## TRX1 (Triplex capsid protein 1), Human herpesvirus 1 [P32888]

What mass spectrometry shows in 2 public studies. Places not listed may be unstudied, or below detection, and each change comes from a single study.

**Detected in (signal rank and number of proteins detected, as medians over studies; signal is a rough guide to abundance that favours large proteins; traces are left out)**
monocyte-derived mature dendritic cells (Homo sapiens with Human alphaherpesvirus 1)	#1600 of 3900 (1 study)
iPSC-derived neurons (Homo sapiens with Human alphaherpesvirus 1)	#2500 of 8400 (1 study)
monocyte-derived mature dendritic cells (Homo sapiens with Human alphaherpesvirus 2)	#1700 of 3900 (1 study)
mature monocyte-derived dendritic cells (Homo sapiens with human herpesvirus 2)	#1900 of 3800 (1 study)
mature monocyte-derived dendritic cells (Homo sapiens with human herpesvirus 1)	#2000 of 3800 (1 study)

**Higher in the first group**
HSV-1 (MOI 0.1, 5 days) vs mock infection — human iPSC-derived (KOLF2.1J) neurons differentiated for 21 days — 20× (n=3)
HSV-1 (MOI 1, 5 days) vs mock infection — human iPSC-derived (KOLF2.1J) neurons differentiated for 21 days — 31× (n=3)
HSV-1 (MOI 5, 5 days) vs mock infection — human iPSC-derived (KOLF2.1J) neurons differentiated for 21 days — 28× (n=3)
HSV-1 infection (8 h) vs mock infection — monocyte-derived mature dendritic cells generated in culture from human blood — quantified only in HSV-1 8 h (n=3)